Protein arginine methyltransferase NDUFAF7, mitochondrial (Ndufaf7) in Rattus norvegicus [Q5XI79]

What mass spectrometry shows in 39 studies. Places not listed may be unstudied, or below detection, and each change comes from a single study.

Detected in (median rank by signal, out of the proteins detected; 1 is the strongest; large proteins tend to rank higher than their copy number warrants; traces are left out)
• kidney — rank 2000 of 7600 (2 studies, 1600 to 2500)
• heart ventricle — rank 1100 of 2100 (1 study)
• right ventricle — rank 1900 of 5300 (1 study)
• left ventricle — rank 1900 of 5400 (1 study)
• kidney tubules — rank 2000 of 5900 (1 study)
• right atrium — rank 2300 of 5700 (1 study)
• left atrium — rank 2300 of 5600 (1 study)
• heart — rank 2100 of 4600 (5 studies, 1500 to 2800)
• heart left ventricle — rank 1800 of 3600 (2 studies)
• spinal cord — rank 2400 of 6200 (3 studies, 1600 to 4000)
• R28 cells — rank 2100 of 4200 (1 study)
• cardiomyocytes — rank 2200 of 4700 (2 studies, 2100 to 2400)
• spermatocytes — rank 2200 of 4300 (1 study)
• spermatids — rank 2200 of 4200 (1 study)
• Sertoli cells — rank 2300 of 4400 (1 study)
• primitive heart tube — rank 3000 of 7100 (1 study)
• atrial cardiomyocytes — rank 2400 of 4400 (1 study)
• glomerulus — rank 2900 of 6200 (1 study)
• cerebellar white matter — rank 2600 of 4900 (1 study)
• lateral septum — rank 2400 of 3800 (1 study)
• hippocampus — rank 3600 of 8000 (3 studies, 3100 to 3700)
• prostate — rank 2500 of 3900 (1 study)
• frontal cortex — rank 3100 of 5800 (2 studies, 2700 to 3500)
• INS-1E cells — rank 4100 of 10000 (1 study)
• nucleus accumbens — rank 3300 of 5900 (2 studies, 2300 to 4300)
• neurointermediate lobe of pituitary — rank 3700 of 7400 (2 studies, 3000 to 4300)
• NR8383 cells — rank 3400 of 6000 (1 study)
• liver — rank 2900 of 4300 (4 studies, 2100 to 3200)
• cerebellum molecular layer — rank 3200 of 5100 (1 study)
• heart primordium — rank 4600 of 7200 (1 study)

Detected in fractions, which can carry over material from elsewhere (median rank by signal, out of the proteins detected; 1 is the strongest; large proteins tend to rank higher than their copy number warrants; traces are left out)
• INS-1E cells, membranes — rank 2300 of 9300 (1 study)

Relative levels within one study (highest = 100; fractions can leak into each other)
• fractions of INS-1E cells: membranes 100, whole 41, nucleus 36, cytoplasm 8

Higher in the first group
• angiotumoroid (tumor cells plus microvascular fragments) vs microvascular fragment spheroid [angiotumoroids of primary rat breast tumor cells co-cultured with adipose-derived microvascular fragments in low-attachment culture vs spheroids of rat adipose-derived microvascular fragments grown in low-attachment culture]: 1.7-fold (n=4)
• 3 days of differentiation vs undifferentiated myoblasts [membrane-enriched fraction of rat L6 myoblast cell line differentiated into myotubes]: 1.5-fold (n=3)
• 7-day myotubes vs undifferentiated myoblasts [membrane-enriched fraction of rat L6 myoblast cell line differentiated into myotubes]: 2-fold (n=3)

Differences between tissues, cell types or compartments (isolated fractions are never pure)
• cytoplasm vs total lysate [Rattus norvegicus INS-1E cells]: 7.8-fold lower (n=3)
• membrane fraction vs total lysate [Rattus norvegicus INS-1E cells]: 1.9-fold higher (n=3)